Title: Homo sapiens 11-beta-hydroxysteroid dehydrogenase type 2 (HSD11B2)

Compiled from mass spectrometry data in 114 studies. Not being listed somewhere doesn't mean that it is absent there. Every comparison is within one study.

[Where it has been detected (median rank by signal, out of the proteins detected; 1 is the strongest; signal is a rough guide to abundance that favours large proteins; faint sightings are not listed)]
placental villi | rank 130 of 3200 (1 study)
placental villi (Homo sapiens with Zika virus) | rank 140 of 3200 (1 study)
colon goblet cells | rank 280 of 6800 (1 study)
chorionic villi | rank 120 of 1100 (2 studies, 84 to 160)
colon mucosa | rank 400 of 3700 (4 studies, 180 to 530)
jejunal enterocytes | rank 580 of 6200 (1 study)
kidney | rank 430 of 3000 (9 studies, middle half 340 to 500)
kidney tubulointerstitium | rank 680 of 6800 (1 study)
ileal surface epithelium | rank 270 of 1100 (1 study)
jejunal mucosa | rank 690 of 6400 (1 study)
kidney cortex | rank 650 of 4600 (2 studies, 460 to 840)
transplanted colon organoids | rank 760 of 4700 (1 study)
tubulointerstitium | rank 450 of 1300 (1 study)
colon | rank 860 of 4300 (5 studies, 560 to 1200)
kidney tubules | rank 1100 of 5000 (1 study)
medulloblastoma | rank 1300 of 7200 (1 study)
placenta | rank 690 of 1600 (3 studies, 210 to 710)
ascending colon | rank 890 of 2300 (1 study)
pancreas | rank 1600 of 6200 (1 study)
organotypic epidermis | rank 1600 of 6700 (1 study)
colorectal adenoma | rank 1500 of 5200 (2 studies, 790 to 2300)
intestine | rank 1100 of 2600 (1 study)
colorectal tumor | rank 1700 of 6100 (3 studies, 1400 to 2200)
prostate cancer cells | rank 2200 of 9600 (1 study)
granulosa cells | rank 1500 of 4600 (3 studies, 1100 to 1700)
ileum | rank 1500 of 3500 (1 study)
OE19 cells | rank 1500 of 3200 (1 study)
rectal cancer | rank 1800 of 4000 (1 study)
LNCaP cells | rank 2500 of 6300 (5 studies, 1300 to 4900)
cultured adipocytes | rank 2400 of 6000 (1 study)
MCF10A cells | rank 3000 of 6900 (2 studies, 2200 to 3800)
skin organoid epidermis | rank 3400 of 7100 (1 study)
COR-L24 cells | rank 3900 of 8500 (1 study)
induced pluripotent stem cells | rank 3900 of 7900 (11 studies, middle half 3400 to 4600)
Huh7 cells (Homo sapiens with MERS coronavirus) | rank 3700 of 6900 (1 study)
colorectal cancer organoids | rank 3600 of 6300 (2 studies)
hESC-derived organoids | rank 3900 of 7200 (1 study)
skin | rank 3400 of 5400 (1 study)
GP2d cells | rank 3700 of 6200 (1 study)
NCI-H660 cells | rank 4700 of 9500 (1 study)
embryonic stem cells | rank 4200 of 7200 (3 studies, 2700 to 6600)
liver metastasis | rank 4100 of 7000 (1 study)
LNCaP AI cells | rank 4100 of 6700 (1 study)
LS180 cells | rank 5200 of 11000 (1 study)
colon organoids | rank 4400 of 7500 (1 study)
Huh7 cells | rank 4500 of 7800 (4 studies, 3300 to 5700)
induced neurons | rank 4500 of 7600 (1 study)
ovarian tumor | rank 4500 of 7700 (2 studies, 3100 to 5900)
iPSC-derived cardiomyocytes | rank 5400 of 11000 (1 study)
tumor | rank 4100 of 6200 (1 study)
embryoid bodies | rank 5200 of 9500 (1 study)
HepG2 cells | rank 5300 of 8300 (2 studies, 4700 to 5900)
LS1034 cells | rank 5500 of 7900 (1 study)
Merkel cell carcinoma xenograft tumor (Homo sapiens with Mus musculus) | rank 6700 of 11000 (1 study)
HCT116 cells | rank 7200 of 11000 (1 study)

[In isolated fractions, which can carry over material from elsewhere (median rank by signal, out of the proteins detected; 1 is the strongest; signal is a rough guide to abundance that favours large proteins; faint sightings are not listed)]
kidney tubulointerstitium, cellular fraction | rank 33 of 2000 (1 study)
glomerulus, cellular fraction | rank 90 of 2300 (1 study)
kidney tubulointerstitium, extracellular matrix-enriched fraction | rank 190 of 1500 (1 study)
placenta, extracellular matrix | rank 290 of 1100 (1 study)

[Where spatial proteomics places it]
endoplasmic reticulum | liver

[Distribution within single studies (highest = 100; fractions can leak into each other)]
biliary tract cancer cell lines 100, large intestine cancer cell lines 81, liver cancer cell lines 62, prostate cancer cell lines 30, down to thyroid cancer cells 12
SUM185PE cells 100, HCC2157 cells 10, HCC1599 cells 10, MDA-MB-468 cells 9, down to MDA-MB-453 cells 8
COR-L24 cells 100, TT cells 1
Hep3B cells 100, Huh7 cells 62, HepG2 cells 14
LNCaP cells 100, MCF7 cells 3

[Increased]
differentiated cells vs stem cells [differentiated epithelial cells of human colon organoids grown in vitro vs stem cells of human colon organoids grown in vitro]: 2.2-fold (n=3)
goblet cells vs stem cells [goblet cells of human colon organoids grown in vitro vs stem cells of human colon organoids grown in vitro]: 1.8-fold (n=3)
embryoid body differentiation vs undifferentiated stem cells [embryoid bodies differentiated from human HS980 embryonic stem cells vs human HS980 embryonic stem cells]: 1.7-fold (n=3)
iPSC 201B7 vs parental dermal fibroblasts [human induced pluripotent stem cells 201B7 vs human dermal fibroblasts HDF1388 in culture]: quantified only in iPSC (n=3)
day 7 of differentiation vs day 0 iPSCs [human Ff-I01 iPSCs differentiated into hepatocyte-like cells in 2D culture]: 1.5-fold (n=3)
basal-out suspension culture vs Matrigel culture, both in differentiation medium for 6 days [human jejunal enteroids derived from adult stem cells]: 14-fold (n=4)
apical-out suspension culture vs Matrigel culture, both in differentiation medium for 6 days [human jejunal enteroids derived from adult stem cells]: 44-fold (n=4)
chromophobe renal cell carcinoma tumour vs adjacent healthy kidney tissue [adjacent non-tumour kidney tissue from patients with chromophobe renal cell carcinoma]: 2.4-fold (n=10)
LNCaP prostate cancer cells vs benign RWPE-1 cells, both in MEM [human LNCaP prostate cancer cells vs human RWPE-1 benign prostate epithelial cells]: 16-fold (n=3)
day 15 of differentiation vs day 0, wild type [human LUHMES cells differentiated towards neurons in culture]: 2.2-fold (n=3)
TA shRNA knockdown vs wild type (10 days) [human MKL-1 Merkel cell carcinoma cells]: 2.1-fold (n=3)
late-stage vs early-stage model [bioprinted 3D vascularized placenta barrier tissue models made from primary human trophoblasts and stroma cells]: 6.2-fold (n=3)
day 3 vs day 0 of neuronal induction, 2D culture [human ReNcell neural stem cells differentiated into neurons]: 6.2-fold (n=2)
day 8 vs day 0 of neuronal induction, 2D culture [human ReNcell neural stem cells differentiated into neurons]: 2.9-fold (n=2)
day 18 vs day 0 of neuronal induction, 2D culture [human ReNcell neural stem cells differentiated into neurons]: 1.7-fold (n=2)
day 3 vs day 0 of neuronal induction, 3D culture [human ReNcell neural stem cells differentiated into neurons]: 1.7-fold (n=2)
day 18 vs day 0 of neuronal induction, 3D culture [human ReNcell neural stem cells differentiated into neurons]: 2.2-fold (n=2)
KSFM vs MEM culture medium in RWPE-1 cells [human RWPE-1 benign prostate epithelial cells]: 2.3-fold (n=3)
hypoxia vs normoxia, both at pH 7.4 [human SW1222 colorectal cancer cells]: 4.4-fold (n=3)
hypoxia vs normoxia, both at pH 6.4 [human SW1222 colorectal cancer cells]: 3-fold (n=3)

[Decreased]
22Rv1 prostate cancer cells vs benign RWPE-1 cells, both in MEM [human 22Rv1 prostate cancer cells vs human RWPE-1 benign prostate epithelial cells]: 1.6-fold (n=3)
Crohn's disease affected area vs control [ascending colon biopsies from pediatric patients]: 2.2-fold (n=32)
ulcerative colitis affected area vs control [ascending colon biopsies from pediatric patients]: 4.7-fold (n=30)
colon tumour vs non-tumour mucosa [extracellular vesicles isolated from the interstitium of human colon tissue]: 8-fold (n=10)
primary colorectal cancer tumour vs normal colon tissue [formalin-fixed paraffin-embedded tissue from colorectal cancer patients]: 4.5-fold (n=16)
primary colorectal carcinoma vs normal adjacent mucosa [colon tissue of patients with metastatic colorectal cancer]: 21-fold (n=4)
colorectal cancer tumor vs adjacent normal tissue [colon tissue from colorectal cancer patients]: 3.7-fold (n=45)
inflamed Crohn's disease vs non-IBD control [colon mucosa from surgical resections of humans]: 2.9-fold (n=8)
colorectal cancer vs adenoma [colorectal carcinoma tissue vs colorectal adenoma tissue]: 1.9-fold (n=30)
colorectal adenocarcinoma vs matched benign colonic mucosa [colorectal adenocarcinoma tissue of colorectal cancer patients vs colonic mucosa of colorectal cancer patients]: 16-fold (n=15)
cortical organoids (IDMA medium) vs undifferentiated iPSCs [10-week cortical organoids differentiated from human induced pluripotent stem cells vs human induced pluripotent stem cells (UCLiOO017-A-1 line)]: quantified only in iPSC (n=3)
14 days of differentiation (PBS) vs undifferentiated [human neural stem cells differentiated in culture for 14 days vs human neural stem cells in culture]: 1.6-fold (n=3)
embryoid body differentiation vs undifferentiated stem cells [embryoid bodies differentiated from human H9 embryonic stem cells vs human H9 embryonic stem cells]: 2.3-fold (n=3)
DAP5 shRNA knockdown vs non-targeting shRNA [human H9 embryonic stem cells grown on Matrigel after passage on mouse feeder fibroblasts]: 2.1-fold (n=4)
chronic heat stress 39 °C for 1 day vs 37 °C, wild type [human HEK293T cells]: 3.5-fold (n=3)
chronic heat stress 39 °C for 4 days vs 37 °C, wild type [human HEK293T cells]: 3.7-fold (n=3)
chronic heat stress 39 °C for 1 day vs 37 °C, Hsp90α knockout [human HEK293T cells]: 2-fold (n=3)
chronic heat stress 39 °C for 4 days vs 37 °C, Hsp90α knockout [human HEK293T cells]: 3.7-fold (n=3)
PNPLA3-I148M vs wild-type PNPLA3 [human Hep3B hepatoma cells with endogenous PNPLA3 (HiBiT-tagged)]: 1.8-fold (n=8)
PNPLA3-I148M vs wild-type PNPLA3, both treated with oleic acid for 16 h [human Hep3B hepatoma cells with endogenous PNPLA3 (HiBiT-tagged)]: 1.8-fold (n=8)
Ngn2-induced neurons (18 days) vs hiPSCs [human hiPSC-derived Ngn2-induced neurons vs human hiPSCs]: 11-fold (n=2)
day 1 vs day 0 of neuronal differentiation [H9 human embryonic stem cells differentiating into induced neurons by NGN2 induction]: 2.1-fold (n=2)
day 2 vs day 0 of neuronal differentiation [H9 human embryonic stem cells differentiating into induced neurons by NGN2 induction]: 4.5-fold (n=2)
day 4 vs day 0 of neuronal differentiation [H9 human embryonic stem cells differentiating into induced neurons by NGN2 induction]: 6.8-fold (n=2)
day 6 vs day 0 of neuronal differentiation [H9 human embryonic stem cells differentiating into induced neurons by NGN2 induction]: 6-fold (n=2); this study has 3 more such comparisons
day 7 of neuronal induction vs undifferentiated iPSCs [human iPSC-derived cells carrying doxycycline-inducible NGN2, cultured feeder-free]: 2.1-fold (n=3)
day 14 of neuronal induction vs undifferentiated iPSCs [human iPSC-derived cells carrying doxycycline-inducible NGN2, cultured feeder-free]: 2.4-fold (n=3)
Crohn's disease vs healthy control [intestinal biopsies (ileum or colon) from newly diagnosed, treatment-naive patients and healthy controls]: 3.3-fold (n=67)
iPSC-derived endothelial cells (day 21) vs undifferentiated iPSCs [human iPSC-derived endothelial cells vs human induced pluripotent stem cells]: quantified only in iPSC (n=3)
day 3 of neuronal differentiation vs undifferentiated iPSCs [human KOLF2.1J iPSCs differentiated into neurons in culture]: 4.2-fold (n=5)
day 7 of neuronal differentiation vs undifferentiated iPSCs [human KOLF2.1J iPSCs differentiated into neurons in culture]: 8.1-fold (n=5)
day 10 of neuronal differentiation vs undifferentiated iPSCs [human KOLF2.1J iPSCs differentiated into neurons in culture]: 7.2-fold (n=5)
day 14 of neuronal differentiation vs undifferentiated iPSCs [human KOLF2.1J iPSCs differentiated into neurons in culture]: 8.2-fold (n=5); this study has 2 more such comparisons
day 11 of differentiation vs day 0 iPSCs [human Ff-I01 iPSCs differentiated into hepatocyte-like cells in 2D culture]: 1.5-fold (n=3)
day 13 of differentiation vs day 0 iPSCs [human Ff-I01 iPSCs differentiated into hepatocyte-like cells in 2D culture]: 2.2-fold (n=3)
day 17 of differentiation vs day 0 iPSCs [human Ff-I01 iPSCs differentiated into hepatocyte-like cells in 2D culture]: 4.1-fold (n=2)
day 21 of differentiation vs day 0 iPSCs [human Ff-I01 iPSCs differentiated into hepatocyte-like cells in 2D culture]: 2.1-fold (n=3)
liver metastasis vs normal adjacent colon mucosa [liver tissue of patients with metastatic colorectal cancer vs colon tissue of patients with metastatic colorectal cancer]: 21-fold (n=4)
PC3 prostate cancer cells vs benign RWPE-1 cells, both in MEM [human PC3 prostate cancer cells vs human RWPE-1 benign prostate epithelial cells]: quantified only in RWPE-1 MEM (n=3)
fragile X syndrome vs control [neurons differentiated from human pluripotent stem cells]: quantified only in Control (n=4)
salivary duct carcinoma vs non-tumoral tissue [FFPE salivary gland tissue from patients]: 7.9-fold (n=3)
2% DMSO vs N2B27 medium without DMSO [human naive pluripotent stem cells differentiated in 2D culture toward trophectoderm]: 3.3-fold

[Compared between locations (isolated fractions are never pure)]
HUVECs vs iPSCs [Homo sapiens]: quantified only in iPSC (n=3)